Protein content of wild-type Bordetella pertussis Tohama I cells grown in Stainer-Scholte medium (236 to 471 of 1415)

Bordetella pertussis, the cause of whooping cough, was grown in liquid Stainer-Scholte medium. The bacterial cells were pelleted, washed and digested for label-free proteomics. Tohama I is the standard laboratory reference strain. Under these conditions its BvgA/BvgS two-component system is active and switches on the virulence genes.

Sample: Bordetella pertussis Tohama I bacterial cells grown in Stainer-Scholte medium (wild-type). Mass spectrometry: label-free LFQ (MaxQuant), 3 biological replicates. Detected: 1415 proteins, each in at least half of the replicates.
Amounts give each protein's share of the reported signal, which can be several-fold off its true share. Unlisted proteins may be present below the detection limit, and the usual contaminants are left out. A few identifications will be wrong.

| rank | gene | accession | protein | amount (%) |
| --- | --- | --- | --- | --- |
| 236 | BP2889 | Q7VV21 | Putative ccytochrome OS | 0.072 |
| 237 | BP1360 | Q7VYH8 | 2-dehydropantoate 2-reductase OS | 0.072 |
| 238 | ndk | Q7VWK7 | Nucleoside diphosphate kinase | 0.072 |
| 239 | frr | Q7VYC7 | Ribosome-recycling factor | 0.07 |
| 240 | thrS | Q7VY64 | Threonine--tRNA ligase | 0.07 |
| 241 | BP0700 | Q7W008 | Probable hydrolase OS | 0.069 |
| 242 | BP1204 | Q7VYV3 | TIM-barrel domain-containing protein | 0.069 |
| 243 | BP3075 | Q7VUL1 | DUF484 family protein | 0.069 |
| 244 | BP3013 | Q7VUR3 | Glyoxalase-like domain-containing protein | 0.068 |
| 245 | trpE | Q7VU64 | Anthranilate synthase component I OS | 0.067 |
| 246 | metG | Q7W0F7 | Methionine--tRNA ligase | 0.067 |
| 247 | petA | Q7W080 | Ubiquinol-cytochrome c reductase iron-sulfur subunit OS | 0.067 |
| 248 | thiG | Q7VTE5 | Thiazole synthase | 0.067 |
| 249 | prlC | Q7VZC9 | Oligopeptidase A OS | 0.066 |
| 250 | typA | Q7VYR0 | GTP-binding elongation factor OS | 0.066 |
| 251 | BP2785 | Q7VVA0 | Putative aminotransferase OS | 0.066 |
| 252 | vag8 | Q79GN7 | Autotransporter OS | 0.065 |
| 253 | pheA | Q7VZG3 | p-protein [includes: chorismate mutase and prephenate dehydratase] OS | 0.065 |
| 254 | arsC | Q7VYL3 | Arsenate reductase OS | 0.064 |
| 255 | putA | Q7VVC8 | Bifunctional protein PutA OS | 0.064 |
| 256 | rplU | Q7VZX4 | Large ribosomal subunit protein bL21 | 0.063 |
| 257 | ctpA | Q7VS41 | Putative carboxy-terminal processing protease OS | 0.063 |
| 258 | pyrG | Q7VW76 | CTP synthase | 0.062 |
| 259 | pyrH | Q7VYC8 | Uridylate kinase | 0.062 |
| 260 | BP3320 | Q7VU20 | Cysteine dioxygenase | 0.061 |
| 261 | BP2348 | Q7VWB2 | Putrescine-binding periplasmic protein OS | 0.061 |
| 262 | tpm | Q7VZM5 | Thiopurine S-methyltransferase | 0.061 |
| 263 | BP1532 | Q7VY31 | Putative amino acid-binding periplasmic protein OS | 0.06 |
| 264 | BP2784 | Q7VVA1 | Homoserine dehydrogenase OS | 0.06 |
| 265 | BP0240 | Q7W0A9 | Histidinol-phosphatase | 0.06 |
| 266 | parB | Q7W0S6 | Probable chromosome partitioning protein ParB OS | 0.059 |
| 267 | adhI | Q7VT06 | S-(hydroxymethyl)glutathione dehydrogenase OS | 0.059 |
| 268 | bph2 | Q7VWY4 | DNA-binding protein Bph2 OS | 0.059 |
| 269 | sphB1 | Q7W0C9 | Autotransporter subtilisin-like protease OS | 0.059 |
| 270 | aceF | Q7VZC4 | Acetyltransferase component of pyruvate dehydrogenase complex OS | 0.059 |
| 271 | rpoP | Q7W012 | Nitrogen regulatory IIA protein OS | 0.059 |
| 272 | BP0279 | Q7W078 | GTP cyclohydrolase 1 type 2 homolog OS | 0.059 |
| 273 | pyrF | Q7VTM9 | Orotidine 5'-phosphate decarboxylase | 0.059 |
| 274 | BP0663 | Q7VRZ6 | Uncharacterized protein | 0.058 |
| 275 | fpr | Q7VXW8 | Ferredoxin--NADP reductase OS | 0.058 |
| 276 | argD1 | Q7VTJ7 | Acetylornithine aminotransferase 1 | 0.058 |
| 277 | glmU | Q7VT27 | Bifunctional protein GlmU | 0.057 |
| 278 | argH | Q7VVG6 | Argininosuccinate lyase | 0.056 |
| 279 | ribB | Q7VTN5 | Putative 3,4-dihydroxy-2-butanone 4-phosphate synthase OS | 0.056 |
| 280 | rpsP | Q7VXD8 | Small ribosomal subunit protein bS16 | 0.056 |
| 281 | pykA | Q7VU09 | Pyruvate kinase OS | 0.056 |
| 282 | BP3572 | Q7VTG8 | Putative solute-binding periplasmic protein OS | 0.056 |
| 283 | hisD | Q7VSZ1 | Histidinol dehydrogenase | 0.055 |
| 284 | BP2787 | Q7VV98 | thioredoxin-dependent peroxiredoxin | 0.055 |
| 285 | pepN | Q7VZM8 | Aminopeptidase N OS | 0.054 |
| 286 | BP2398 | Q7VW68 | Putative L-asparaginase OS | 0.054 |
| 287 | smc | Q79GE1 | Chromosome partition protein Smc OS | 0.054 |
| 288 | folD1 | Q7VZC8 | Bifunctional protein FolD 1 | 0.054 |
| 289 | BP3321 | Q7VU19 | Putative amidase OS | 0.054 |
| 290 | rpsC | Q7VTC7 | Small ribosomal subunit protein uS3 | 0.054 |
| 291 | BP1151 | Q7VYZ8 | Polyhydroxyalkanoate synthesis repressor PhaR | 0.053 |
| 292 | BP1315 | Q7VYK8 | Universal stress family protein OS | 0.053 |
| 293 | nuoD | Q7VZQ2 | NADH-quinone oxidoreductase subunit D | 0.053 |
| 294 | BP0627 | Q7VS27 | Probable enoyl-CoA hydratase/isomerase OS | 0.053 |
| 295 | BP3828 | Q7VSU4 | Putative amino acid ABC transporter ATP-binding protein OS | 0.053 |
| 296 | tktA | Q7VZC0 | Transketolase 1 OS | 0.052 |
| 297 | BP2693 | Q7VVH2 | Putative gamma-glutamyltranspeptidase OS | 0.052 |
| 298 | bcr4 | Q79GQ5 | Tetratricopeptide repeat protein | 0.051 |
| 299 | nuoC | Q7VZQ3 | NADH-quinone oxidoreductase subunit C | 0.051 |
| 300 | purT | Q7W006 | Formate-dependent phosphoribosylglycinamide formyltransferase | 0.051 |
| 301 | BP1852 | Q7VXC7 | Putative glutamine-binding periplasmic protein OS | 0.051 |
| 302 | fumC | Q7W0A2 | Fumarate hydratase class II | 0.051 |
| 303 | topB | Q7VSG5 | DNA topoisomerase OS | 0.051 |
| 304 | bph3 | Q79GJ5 | Putative DNA-binding protein (Histone) OS | 0.051 |
| 305 | dsbC | Q7VU58 | Probable thiol:disulfide interchange protein DsbC | 0.051 |
| 306 | thiC | Q7W0D7 | Phosphomethylpyrimidine synthase | 0.051 |
| 307 | leuC | Q7VY75 | 3-isopropylmalate dehydratase large subunit | 0.05 |
| 308 | BP0101B | Q7W0L3 | Alpha/beta hydrolase | 0.05 |
| 309 | dut | Q7VVR1 | Deoxyuridine 5'-triphosphate nucleotidohydrolase | 0.049 |
| 310 | sspB | Q7W084 | Stringent starvation protein B OS | 0.049 |
| 311 | BP3128 | Q7VUG8 | Tetratricopeptide repeat protein | 0.049 |
| 312 | pheS | Q7VVR4 | Phenylalanine--tRNA ligase alpha subunit | 0.049 |
| 313 | basR | Q79GE3 | Response regulator protein OS | 0.049 |
| 314 | fhaE | Q00879 | Protein FhaE | 0.049 |
| 315 | ileS | Q7VXK3 | Isoleucine--tRNA ligase | 0.049 |
| 316 | fur | P0A3E3 | Ferric uptake regulation protein | 0.048 |
| 317 | rpsG | Q7VTD6 | Small ribosomal subunit protein uS7 | 0.048 |
| 318 | rplE | Q7VTB9 | Large ribosomal subunit protein uL5 | 0.048 |
| 319 | gltX | Q7VUU5 | Glutamate--tRNA ligase | 0.048 |
| 320 | BP0173 | Q7W0G2 | Putative exported protein OS | 0.048 |
| 321 | BP1843 | Q7VXD5 | Endoribonuclease L-PSP/chorismate mutase-like domain-containing protein | 0.048 |
| 322 | ggt | Q7W098 | Gamma-glutamyltranspeptidase OS | 0.048 |
| 323 | adk | P0DKX8 | Adenylate kinase | 0.048 |
| 324 | phbB | Q7VYZ9 | Acetoacetyl-CoA reductase OS | 0.047 |
| 325 | serS | Q7VW08 | Serine--tRNA ligase | 0.047 |
| 326 | nrdB | Q7VUU0 | Ribonucleoside-diphosphate reductase subunit beta OS | 0.047 |
| 327 | BP0562 | Q7VS80 | Putative exported protein OS | 0.047 |
| 328 | nuoB | Q7VZQ4 | NADH-quinone oxidoreductase subunit B | 0.047 |
| 329 | gatA | Q7VSN2 | Glutamyl-tRNA(Gln) amidotransferase subunit A | 0.047 |
| 330 | BP3543 | Q7VTJ3 | Putative D-isomer specific 2-hydroxyacid dehydrogenase OS | 0.047 |
| 331 | cysS | Q7VX96 | Cysteine--tRNA ligase | 0.047 |
| 332 | rplC | Q7VTD3 | Large ribosomal subunit protein uL3 | 0.047 |
| 333 | folE2 | Q7VV88 | GTP cyclohydrolase FolE2 | 0.047 |
| 334 | BP3599 | Q7VTE3 | Protein-L-isoaspartate O-methyltransferase | 0.047 |
| 335 | mmsB | Q7VYA3 | 3-hydroxyisobutyrate dehydrogenase OS | 0.047 |
| 336 | glyS | Q7W0Q5 | Glycine--tRNA ligase beta subunit OS | 0.046 |
| 337 | lpxD | Q7VYC0 | UDP-3-O-acylglucosamine N-acyltransferase | 0.046 |
| 338 | BP3012 | Q7VUR4 | Putative membrane protein OS | 0.046 |
| 339 | BP3757 | Q7VT00 | Putative ABC transporter, ATP-binding protein OS | 0.046 |
| 340 | pyrB | Q7VVS5 | Aspartate transcarbamoylase OS | 0.046 |
| 341 | BP1480 | Q7VY76 | Putative exported protein OS | 0.046 |
| 342 | murD | Q7VUQ1 | UDP-N-acetylmuramoylalanine--D-glutamate ligase | 0.045 |
| 343 | trpG | Q7VU65 | Anthranilate synthase component II OS | 0.045 |
| 344 | minE | Q7VU91 | Cell division topological specificity factor | 0.045 |
| 345 | carA | Q7VY98 | Carbamoyl-phosphate synthase small chain OS | 0.045 |
| 346 | BP3465 | Q7VTQ0 | Activator of Hsp90 ATPase homologue 1/2-like C-terminal domain-containing protein | 0.045 |
| 347 | infA2 | Q7VTB0 | Translation initiation factor IF-1 2 | 0.044 |
| 348 | hisF | Q7VSY6 | Imidazole glycerol phosphate synthase subunit HisF | 0.044 |
| 349 | rsfS | Q7VWE5 | Ribosomal silencing factor RsfS OS | 0.044 |
| 350 | atpG | Q7VU45 | ATP synthase gamma chain | 0.044 |
| 351 | BP2219 | Q7VWJ6 | Putative cell surface protein OS | 0.044 |
| 352 | hemB | Q7VTA2 | Delta-aminolevulinic acid dehydratase OS | 0.044 |
| 353 | ptlF | Q7VSX5 | Type IV secretion system protein PtlF | 0.044 |
| 354 | gcvP | Q7W0E3 | Glycine dehydrogenase (decarboxylating) | 0.044 |
| 355 | BP1722 | Q7VXM9 | Predicted 3'-5' exonuclease PolB-like domain-containing protein | 0.044 |
| 356 | ugpB | Q7VYN5 | Glycerol-3-phosphate-binding periplasmic protein OS | 0.043 |
| 357 | ptxA | P04977 | Pertussis toxin subunit 1 | 0.043 |
| 358 | BP1506 | Q7VY56 | Putative exported protein OS | 0.043 |
| 359 | nrdA | Q7VUU1 | Ribonucleoside-diphosphate reductase OS | 0.043 |
| 360 | rfaE | Q7VZF6 | ADP-heptose synthase OS | 0.043 |
| 361 | BP1320 | Q7VYK5 | Pyridoxal phosphate homeostasis protein | 0.043 |
| 362 | greA | Q79GP1 | Transcription elongation factor GreA OS | 0.042 |
| 363 | panC | Q7VSV1 | Pantothenate synthetase | 0.042 |
| 364 | wbpP | Q7TTK0 | Capsular polysaccharide biosynthesis protein OS | 0.042 |
| 365 | purL | Q7VVJ1 | Phosphoribosylformylglycinamidine synthase OS | 0.042 |
| 366 | purF | Q7VYD4 | Amidophosphoribosyltransferase OS | 0.042 |
| 367 | minC | Q7VU93 | Probable septum site-determining protein MinC | 0.041 |
| 368 | BP0900 | Q7VZK2 | Probable oxidoreductase OS | 0.041 |
| 369 | ilvG | Q7VY25 | Putative acetolactate synthase large subunit OS | 0.041 |
| 370 | tyrS | Q7VUW5 | Tyrosine--tRNA ligase | 0.041 |
| 371 | fabH | Q7VW29 | Beta-ketoacyl-[acyl-carrier-protein] synthase III | 0.041 |
| 372 | hisZ | Q7VWM0 | ATP phosphoribosyltransferase regulatory subunit | 0.041 |
| 373 | BP3831 | Q7VSU1 | Putative ABC transporter periplasmic amino acid-binding protein OS | 0.041 |
| 374 | BP3747 | Q7VT10 | 3,5-cyclic adenosine monophosphate phosphodiesterase CpdA OS | 0.04 |
| 375 | aceE | Q7VZC5 | Pyruvate dehydrogenase E1 component OS | 0.04 |
| 376 | brpL | Q79GR9 | Putative RNA polymerase sigma factor OS | 0.04 |
| 377 | trxC | Q7VXN6 | Thioredoxin 2 OS | 0.04 |
| 378 | BP1446 | Q7VYA4 | Enoly-CoA hydratase OS | 0.04 |
| 379 | rpsH | Q7VTB7 | Small ribosomal subunit protein uS8 | 0.04 |
| 380 | alaS | Q7VXE1 | Alanine--tRNA ligase | 0.039 |
| 381 | BP3047 | Q7VUN4 | Cell division protein ZapA OS | 0.039 |
| 382 | infB | Q7VYR2 | Translation initiation factor IF-2 | 0.039 |
| 383 | ilvE | Q7VTV5 | Branched-chain amino acid aminotransferase OS | 0.039 |
| 384 | pgm | Q7VUF5 | Phosphoglucomutase OS | 0.039 |
| 385 | atpH | Q7VU47 | ATP synthase subunit delta | 0.039 |
| 386 | erpA | Q7VUW2 | Putative iron-sulfur cluster insertion protein ErpA | 0.039 |
| 387 | orn | Q7VVH7 | Oligoribonuclease | 0.039 |
| 388 | ispH | Q7VYS2 | 4-hydroxy-3-methylbut-2-enyl diphosphate reductase | 0.039 |
| 389 | BP2304 | Q7VWF3 | Putative 2-hydroxyacid dehydrogenase OS | 0.038 |
| 390 | BP3857 | Q7VSS1 | Putative hydrolase OS | 0.038 |
| 391 | accA | Q7VX94 | Acetyl-coenzyme A carboxylase carboxyl transferase subunit alpha | 0.038 |
| 392 | dcd | Q7W0F2 | dCTP deaminase | 0.038 |
| 393 | rph | Q7VXY3 | Ribonuclease PH | 0.038 |
| 394 | rpoZ | Q7VXZ4 | DNA-directed RNA polymerase subunit omega | 0.038 |
| 395 | oplaH | Q7VXA8 | 5-oxoprolinase OS | 0.037 |
| 396 | gloB | Q7VUA5 | Hydroxyacylglutathione hydrolase OS | 0.037 |
| 397 | BP1359 | Q7VYH9 | Putative mandelate racemase OS | 0.037 |
| 398 | gyrA | Q7VZG5 | DNA gyrase subunit A OS | 0.037 |
| 399 | bsp22 | Q7VWI3 | Putative secreted protein OS | 0.037 |
| 400 | BP3403 | Q7VTV0 | UTP--glucose-1-phosphate uridylyltransferase OS | 0.037 |
| 401 | gmk | Q7VXZ3 | Guanylate kinase | 0.037 |
| 402 | BP2966 | Q7VUV4 | Probable carboxylesterase OS | 0.037 |
| 403 | map | Q7VYD1 | Methionine aminopeptidase OS | 0.037 |
| 404 | pyrC | Q7VUP3 | Dihydroorotase OS | 0.036 |
| 405 | BP0369 | Q7VSN5 | Putative endonuclease OS | 0.036 |
| 406 | thrC | Q7VVA2 | Threonine synthase OS | 0.036 |
| 407 | pheT | Q7VVR5 | Phenylalanine--tRNA ligase beta subunit | 0.036 |
| 408 | BP0659 | Q7VS00 | Probable zinc-binding dehydrogenase OS | 0.036 |
| 409 | fabD | Q7VW30 | Malonyl CoA-acyl carrier protein transacylase OS | 0.036 |
| 410 | rimP | Q7VYR4 | Ribosome maturation factor RimP | 0.035 |
| 411 | ppiD | Q7VXL9 | Peptidylprolyl isomerase OS | 0.035 |
| 412 | leuS | Q7VWY7 | Leucine--tRNA ligase | 0.035 |
| 413 | lysS | Q7VZ37 | Lysine--tRNA ligase | 0.035 |
| 414 | hmgcL | Q7VS85 | Hydroxymethylglutaryl-CoA lyase OS | 0.035 |
| 415 | BP3571 | Q7VTG9 | Putative aminotransferase OS | 0.035 |
| 416 | BP1238 | Q7VYS1 | Putative glutathione-S-transferase OS | 0.035 |
| 417 | def2 | Q7VS88 | Peptide deformylase 2 | 0.035 |
| 418 | BP2446 | Q7VW26 | Large ribosomal RNA subunit accumulation protein YceD | 0.035 |
| 419 | BP3037 | Q7VUP1 | DM2 domain-containing protein | 0.035 |
| 420 | BP3066 | Q7VUM0 | Methylenetetrahydrofolate reductase OS | 0.034 |
| 421 | ligA | Q7VRX7 | DNA ligase | 0.034 |
| 422 | BP0117 | Q7W0J8 | Uncharacterized protein | 0.034 |
| 423 | BP1004 | Q7VZB5 | Phosphate acetyl/butaryl transferase OS | 0.034 |
| 424 | BP2532 | Q7VVV4 | Fumarylacetoacetase-like C-terminal domain-containing protein | 0.033 |
| 425 | bscE | Q79GP4 | Uncharacterized protein | 0.033 |
| 426 | BP1849 | Q7VXD0 | Uncharacterized protein | 0.033 |
| 427 | argF | Q7VTJ8 | Ornithine carbamoyltransferase | 0.033 |
| 428 | ispB | Q7VZX2 | Octaprenyl-diphosphate synthase OS | 0.033 |
| 429 | serC | Q7VZG4 | Phosphoserine aminotransferase | 0.032 |
| 430 | BP0224 | Q7W0C1 | YCII-related domain-containing protein | 0.032 |
| 431 | BP0182 | Q7W0F5 | Iron-sulfur cluster carrier protein OS | 0.032 |
| 432 | rpsJ | Q7VTD4 | Small ribosomal subunit protein uS10 | 0.032 |
| 433 | cysM | Q7VZF3 | Cysteine synthase OS | 0.032 |
| 434 | BP3277 | Q7VU52 | Putative enoyl-CoA hydratase OS | 0.032 |
| 435 | grxC | Q7VS45 | Glutaredoxin 3 OS | 0.032 |
| 436 | BP3468 | Q7VTP7 | Molybdenum cofactor sulfurase middle domain-containing protein | 0.031 |
| 437 | BP2964 | Q7VUV6 | Metalloprotease PmbA | 0.031 |
| 438 | kdsA | Q7VW77 | 2-dehydro-3-deoxyphosphooctonate aldolase | 0.031 |
| 439 | hisG | Q7VSZ2 | ATP phosphoribosyltransferase | 0.031 |
| 440 | BP0718 | Q7VZZ7 | Carboxyvinyl-carboxyphosphonate phosphorylmutase OS | 0.031 |
| 441 | BP2788 | Q7VV97 | PIN domain-containing protein | 0.031 |
| 442 | argS | Q7W0K0 | Arginine--tRNA ligase | 0.031 |
| 443 | BP2058 | Q7VWX6 | Putative tautomerase OS | 0.031 |
| 444 | parA | Q7W0S8 | ParA family protein OS | 0.031 |
| 445 | moeA | Q7VY89 | Molybdopterin biosynthesis protein OS | 0.031 |
| 446 | murC | Q7VUQ4 | UDP-N-acetylmuramate--L-alanine ligase | 0.031 |
| 447 | proA | Q7VWZ0 | Gamma-glutamyl phosphate reductase | 0.031 |
| 448 | rplV | Q7VTC8 | Large ribosomal subunit protein uL22 | 0.031 |
| 449 | BP1152 | Q7VYZ7 | Putative exported protein OS | 0.031 |
| 450 | BP1746 | Q7VXK9 | Putative peptidoglycan-binding protein OS | 0.03 |
| 451 | folP | Q7VZ58 | Dihydropteroate synthase OS | 0.03 |
| 452 | BP2916 | Q7VUZ9 | Nucleotide-binding protein BP2916 | 0.03 |
| 453 | BP0121 | Q7W0J5 | Probable extracellular solute-binding protein OS | 0.03 |
| 454 | gshB | Q7VY62 | Glutathione synthetase | 0.03 |
| 455 | BP1581 | Q7VXZ0 | Putative oxidoreductase OS | 0.03 |
| 456 | pntaA | Q7VV14 | NAD(P) transhydrogenase, subunit alpha part 1 OS | 0.03 |
| 457 | BP3036 | Q7VUP2 | Putative hydrolase OS | 0.03 |
| 458 | BP3420 | Q7VTT7 | Putative serine/threonine dehydratase OS | 0.03 |
| 459 | BP2799 | Q7VV86 | Probable geranyltranstransferase OS | 0.03 |
| 460 | rpiA | Q7VWC1 | Ribose-5-phosphate isomerase A | 0.03 |
| 461 | BP2581 | Q7VVQ9 | Uncharacterized protein | 0.029 |
| 462 | pyrE | Q7VSN4 | Orotate phosphoribosyltransferase | 0.029 |
| 463 | BP0217 | Q7W0C8 | 3-hydroxybutyryl-CoA dehydrogenase OS | 0.029 |
| 464 | rbfA | Q7VYR1 | Ribosome-binding factor A | 0.029 |
| 465 | proC | Q7VYN6 | Pyrroline-5-carboxylate reductase OS | 0.029 |
| 466 | BP2726 | Q7VVE5 | Putative oxidoreductase OS | 0.029 |
| 467 | rpsO | Q7VZU1 | Small ribosomal subunit protein uS15 | 0.029 |
| 468 | nnrD | Q7VU32 | ADP-dependent (S)-NAD(P)H-hydrate dehydratase | 0.029 |
| 469 | lldD | Q7VSE6 | L-lactate dehydrogenase OS | 0.029 |
| 470 | catD2 | Q7W0C0 | 3-oxoadipate enol-lactone hydrolase OS | 0.029 |
| 471 | BP3529 | P0A3X2 | PKHD-type hydroxylase BP3529 | 0.029 |